== ROHU_007481 – Poly [ADP-ribose] polymerase, Labeo rohita ==

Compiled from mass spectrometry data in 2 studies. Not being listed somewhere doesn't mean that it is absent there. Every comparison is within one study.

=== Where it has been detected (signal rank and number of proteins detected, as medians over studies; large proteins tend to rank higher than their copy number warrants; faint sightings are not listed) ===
  kidney: #170 of 820 (1 study)
  intestine: #550 of 2000 (1 study)
  kidney (Labeo rohita with Edwardsiella tarda): #340 of 660 (1 study)